Homo sapiens TBX3, T-box transcription factor TBX3

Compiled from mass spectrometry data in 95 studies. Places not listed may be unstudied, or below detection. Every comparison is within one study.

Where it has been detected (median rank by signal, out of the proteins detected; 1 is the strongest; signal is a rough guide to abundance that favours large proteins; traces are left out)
mammary xenograft tumor (Homo sapiens with Mus musculus)  #1700 of 8100 (1 study)
colon goblet cells  #1900 of 6800 (1 study)
fibroblasts  #2200 of 7000 (2 studies, 1500 to 2900)
fibroblasts (Homo sapiens with Human betaherpesvirus 5)  #2300 of 6900 (1 study)
HFFF2 cells  #2400 of 6700 (1 study)
hESC-derived organoids  #2500 of 7200 (1 study)
1BR3-hTERT cells  #2600 of 7400 (1 study)
K029A cells  #2600 of 6300 (1 study)
LNCaP AI cells  #2700 of 6700 (1 study)
NB1 cells  #3000 of 8300 (2 studies, 2000 to 4000)
fibroblasts (Homo sapiens with Murine respirovirus)  #2800 of 7300 (1 study)
prostate cancer cells  #3300 of 9600 (1 study)
neuroblastoma cells  #2100 of 3800 (1 study)
VCaP cells  #2700 of 6300 (2 studies, 2300 to 3100)
22Rv1 cells  #2700 of 6000 (4 studies, 1600 to 3500)
VL-17A cells  #2800 of 6100 (1 study)
HFFF-TERT fibroblasts (Homo sapiens with human cytomegalovirus)  #3200 of 7300 (1 study)
transplanted colon organoids  #3300 of 6700 (1 study)
DLD-1 cells  #3100 of 6100 (2 studies, 1600 to 4700)
BE(2)-C cells  #3500 of 7400 (1 study)
KCNR cells  #3900 of 8700 (1 study)
SH-SY5Y cells  #3900 of 8700 (7 studies, 2700 to 5900)
PC-3 cells  #3700 of 7700 (2 studies, 2700 to 4800)
mesangial cells  #3500 of 6800 (1 study)
MAST109 cells  #4100 of 8700 (1 study)
foreskin fibroblasts  #4200 of 9000 (1 study)
LNCaP cells  #3600 of 6400 (4 studies, 2900 to 4200)
SK-MEL-147 cells  #4100 of 8000 (1 study)
SK-N-BE(2) cells  #3400 of 5600 (1 study)
prostate cancer organoids  #3900 of 7100 (1 study)
HFFF2 cells (Homo sapiens with Human betaherpesvirus 5)  #3800 of 6800 (1 study)
SUM159PT cells  #3400 of 5500 (1 study)
colon organoids  #4100 of 7500 (1 study)
BJ-5ta cells  #3800 of 6400 (1 study)
D283 Med cells  #4600 of 9600 (1 study)
MRC-5 cells  #3700 of 5900 (1 study)
SNU-C5 cells (Homo sapiens with Escherichia coli)  #4600 of 9100 (1 study)
enteroids  #3800 of 6300 (1 study)
Mast97 cells  #4500 of 8700 (1 study)
SK-N-BE(2) cells (Homo sapiens with Human alphaherpesvirus 3)  #3600 of 5600 (1 study)
HFFF-TERT fibroblasts (Homo sapiens with Human betaherpesvirus 5)  #3900 of 6200 (1 study)
SNU-C5 cells  #4400 of 8000 (1 study)
TIG-3 cells  #4100 of 6700 (1 study)
HFF-1 cells  #4300 of 7200 (2 studies, 3400 to 5200)
A375 cells  #5000 of 9000 (1 study)
adrenal gland  #4400 of 6900 (2 studies, 3800 to 5000)
pericytes  #4400 of 6500 (1 study)
HEK293T cells  #4800 of 7600 (5 studies, 3600 to 5200)
HT-1080 cells  #5200 of 8900 (1 study)
mesenchymal stem cells  #4600 of 6800 (1 study)
LS180 cells  #5800 of 11000 (1 study)
A549 cells  #5300 of 8700 (2 studies, 5200 to 5400)
HepG2 cells  #5400 of 8200 (5 studies, 4700 to 5700)
embryoid bodies  #5700 of 9000 (1 study)
TT cells  #5400 of 8100 (1 study)
kidney tubular epithelial cells  #5800 of 9200 (1 study)

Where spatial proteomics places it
nucleus  NCI-H1568 cells, NCI-H727 cells
nucleosol  HCC827 cells

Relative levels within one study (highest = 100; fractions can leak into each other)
prostate cancer cell lines 100, autonomic ganglia cancer cell lines 36, bone cancer cell lines 32, pleura cancer cell lines 30, down to haematopoietic and lymphoid cancer cell lines 5
HCC1419 cells 100, MDA-MB-157 cells 92, HCC38 cells 79, HCC1143 cells 70, down to CAL-51 cells 33
MDA-MB-453 cells 100, HCC2157 cells 83, BT-549 cells 61, HCC1599 cells 47, down to MDA-MB-468 cells 25
foreskin fibroblasts 100, embryoid bodies 47, embryonic stem cells 26
embryoid bodies 100, foreskin fibroblasts 86, embryonic stem cells 22
SK-MEL-147 cells 100, LPS141 cells 38, BLM cells 24, SK-MEL-2 cells 16

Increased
22Rv1 prostate cancer cells vs benign RWPE-1 cells, both in MEM — human 22Rv1 prostate cancer cells vs human RWPE-1 benign prostate epithelial cells — 6.9× (n=3)
riboflavin-deficient vs 1 µM riboflavin medium, 144 h — human A375 melanoma cells — 1.8× (n=5)
influenza A virus infection (18 h) vs mock — human A549 cells — 1.5× (n=3)
embryoid body differentiation vs undifferentiated stem cells — embryoid bodies differentiated from human H9 embryonic stem cells vs human H9 embryonic stem cells — 1.8× (n=3)
embryoid body differentiation vs undifferentiated stem cells — embryoid bodies differentiated from human HS980 embryonic stem cells vs human HS980 embryonic stem cells — 4.4× (n=3)
doxycycline-induced EWSR1-FLI1 knockdown vs untreated — human EW-7 Ewing sarcoma cells with doxycycline-inducible EWSR1-FLI1 shRNA — 1.6× (n=3)
MLN4924 (2 µM, 24 h) vs DMSO — human HEK293T cells — 2.4× (n=3)
chronic heat stress 39 °C for 1 day vs 37 °C, wild type — human HEK293T cells — 2× (n=3)
chronic heat stress 39 °C for 1 day vs 37 °C, Hsp90α knockout — human HEK293T cells — 1.8× (n=3)
chronic heat stress 39 °C for 1 day vs 37 °C, Hsp90β knockout — human HEK293T cells — 1.7× (n=3)
MG132 vs DMSO in cysteine-free medium — human HEK293T cells — 1.8× (n=4)
MG132 (from 2 h after infection) vs no MG132, in vaccinia virus infection at 12 h — human HFFF-TERT fibroblasts — 2.4× (n=3)
hydrogen peroxide (2 h, lysed 24 h later) vs untreated — proliferative early-passage human IMR90 lung fibroblasts — 1.5× (n=3)
8 uM Bortezomib (4 h) vs untreated, proliferative cells — human IMR90 lung fibroblasts — 1.7× (n=4)
8 uM Bortezomib (4 h) vs untreated, senescent cells — human IMR90 lung fibroblasts — 1.9× (n=4)
day 60 vs day 5 of maturation, wild type — human iPSC-derived cardiomyocytes — 4.6× (n=3)
day 4 of differentiation vs day 0 iPSCs — human Ff-I01 iPSCs differentiated into hepatocyte-like cells in 2D culture — 1.9× (n=2)
day 7 of differentiation vs day 0 iPSCs — human Ff-I01 iPSCs differentiated into hepatocyte-like cells in 2D culture — 4.4× (n=3)
day 9 of differentiation vs day 0 iPSCs — human Ff-I01 iPSCs differentiated into hepatocyte-like cells in 2D culture — 10× (n=3)
day 11 of differentiation vs day 0 iPSCs — human Ff-I01 iPSCs differentiated into hepatocyte-like cells in 2D culture — 5.2× (n=3)
day 13 of differentiation vs day 0 iPSCs — human Ff-I01 iPSCs differentiated into hepatocyte-like cells in 2D culture — 2.6× (n=3)
chronic BRAF-inhibitor resistant vs parental, both DMSO-treated — human K029A melanoma cells — 3.7× (n=3)
pitavastatin plus GGPP vs pitavastatin alone, in BRAF-inhibitor resistant cells — human K029A melanoma cells — 1.7× (n=3)
LNCaP prostate cancer cells vs benign RWPE-1 cells, both in MEM — human LNCaP prostate cancer cells vs human RWPE-1 benign prostate epithelial cells — 6.2× (n=3)
squamous cell carcinoma vs adenocarcinoma — early-stage non-small cell lung cancer tumours — 1.6× (n=32)
TGFb vs serum-free medium alone — human LX2 hepatic stellate cells — 2.4× (n=3)
TGF-β1 vs untreated — human LX-2 hepatic stellate cell line lysates — 3× (n=6)
tamoxifen-resistant (TAMR) vs parental, both serum-starved and unstimulated — human MCF7 breast cancer cells — 2.6× (n=3)
tamoxifen-resistant (TAMR) cells with 4-hydroxytamoxifen vs parental cells in normal medium — human MCF7 breast cancer cells — quantified only in TAMR (n=3)
ALKAL2 with lorlatinib vs ALKAL2 alone, 24 h — human NB1 neuroblastoma cells — 1.4× (n=2)
PC3 prostate cancer cells vs benign RWPE-1 cells, both in MEM — human PC3 prostate cancer cells vs human RWPE-1 benign prostate epithelial cells — 3.1× (n=3)
temozolomide for 6 days vs untreated — human U251 glioblastoma cells under continuous temozolomide treatment — 2.7× (n=5)
temozolomide for 10 days vs untreated — human U251 glioblastoma cells under continuous temozolomide treatment — 2.3× (n=5)
Nutlin-3a (24 h) vs DMSO, in parental cells — human U2OS osteosarcoma cells — 2.1× (n=10)
Nutlin-3a (24 h) vs DMSO, in RFX7 knock-out cells — human U2OS osteosarcoma cells — 1.8× (n=10)

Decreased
PeS-9 (4 µM, 48 h) vs DMSO vehicle — human 22Rv1 prostate cancer cells — 1.7× (n=3)
shRPL3 with RPL3L expression vs parental RPL3-expressing cells, both with doxycycline for 8 days — human AC16 cardiomyocyte cell line cells — 1.5× (n=3)
HCMV infection (72 h) vs mock, in wild-type cells — human HFF-1 foreskin fibroblasts — 1.5× (n=4)
MVA infection (4 h) vs mock-infected — human HFFF-TERT telomerase-immortalised foreskin fibroblasts — 1.8× (n=2)
MVA infection (8 h) vs mock-infected — human HFFF-TERT telomerase-immortalised foreskin fibroblasts — 2.5× (n=2)
MVA infection (12 h) vs mock-infected — human HFFF-TERT telomerase-immortalised foreskin fibroblasts — 3× (n=2)
MVA infection (18 h) vs mock-infected — human HFFF-TERT telomerase-immortalised foreskin fibroblasts — 3.2× (n=2)
MVA infection with cytosine arabinoside (18 h) vs mock-infected — human HFFF-TERT telomerase-immortalised foreskin fibroblasts — 2.1× (n=2)
10 mM FAC with copper vs untreated — human Huh7 hepatoma cells — 1.5× (n=4)
Inflachromene (5 days) vs untreated — proliferative early-passage human IMR90 lung fibroblasts — 3.1× (n=3)
DMAG-17 (3 days) vs untreated — proliferative early-passage human IMR90 lung fibroblasts — 1.7× (n=3)
serum starvation (0.01% FBS, 1 day) vs complete medium — proliferative early-passage human IMR90 lung fibroblasts — 2× (n=3)
pitavastatin (24 h) vs DMSO, in BRAF-inhibitor resistant cells — human K029A melanoma cells — 2× (n=3)
pitavastatin (24 h) vs DMSO, in LacZ-expressing cells — chronically BRAF-inhibitor adapted human K029A melanoma cells — 1.6× (n=3)
compound T (48 h) vs DMSO — human LNCaP cells — 2.6× (n=3)
A-83-01 vs no inhibitor, both with TGFb — human LX2 hepatic stellate cells — 2.3× (n=3)
25% cell-free amniotic fluid vs none, both with TGFb — human LX2 hepatic stellate cells — 2× (n=3)
compound T (48 h) vs DMSO — human PC3 cells — 2× (n=3)
signet ring carcinoma cells vs non-cancerous epithelial cells — laser-microdissected cells from formalin-fixed prostate tissue of a patient with signet ring cell carcinoma — 4× (n=3)
hypoxia vs normoxia, both at pH 6.4 — human SW1222 colorectal cancer cells — 2.6× (n=3)
acidic pH 6.4 vs pH 7.4, both in hypoxia — human SW1222 colorectal cancer cells — 1.6× (n=3)
aging vs control — human WI-38 fibroblast cells — 3.9×

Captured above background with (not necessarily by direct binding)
ZNF746 miniTurbo pull-down (DMSO) vs NLS-miniTurbo control — streptavidin pull-downs of biotinylated proteins from human HEK293T cells expressing miniTurbo fusions — quantified only in ZNF746 DMSO (n=3)
FOXA1-BioID vs GFP-BioID — streptavidin pull-downs of BioID fusions from human LNCaP cells — 10× (n=3)
TurboID-PML wild type vs TurboID alone — streptavidin pull-downs from human U2OS cell lines stably expressing TurboID constructs — quantified only in PML WT (n=3)
SUMO2/3 pull-down vs IgG control pull-down, vehicle-treated — RIME chromatin pull-downs from human VCaP cells — quantified only in SUMO DMSO vehicle (n=3)
AR pull-down vs normal rabbit serum control pull-down, both with DHT for 2 h — RIME chromatin pull-downs from human VCaP cells — quantified only in AR DMSO DHT (n=3)

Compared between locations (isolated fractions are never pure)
foreskin fibroblasts vs H9 embryonic stem cells — Homo sapiens — 3.8× higher (n=3)
foreskin fibroblasts vs HS980 embryonic stem cells — Homo sapiens — 3.8× higher (n=3)
PC3 vs 22RV1 cells, both vehicle controls in full medium — Homo sapiens — 2.1× lower (n=2)

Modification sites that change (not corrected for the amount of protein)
S409 phosphorylation (O15119): vvDD-IL2 vaccinia virus infection vs mock — human PANC-1 pancreatic carcinoma cells — 2.1× lower (n=4)
S432 phosphorylation (O15119): monkeypox virus infection (24 h) vs mock — human foreskin fibroblast HFF-1 cells — 6.2× lower (n=5)
S435 phosphorylation (O15119): 10% serum (10 min) vs untreated — human HepG2 cells — 3.7× lower (n=4)
S438 phosphorylation (O15119): monkeypox virus infection (24 h) vs mock — human foreskin fibroblast HFF-1 cells — 4.4× lower (n=5)
S456 phosphorylation (O15119): tamoxifen-resistant (TAMR) vs parental, both serum-starved and unstimulated — human MCF7 breast cancer cells — 8.3× higher (n=3)
S707 phosphorylation (O15119): differentiated adipocytes (solvent) vs preadipocytes — differentiated human SGBS adipocytes at day 12 vs human SGBS preadipocytes — quantified only in preadipocytes (n=4)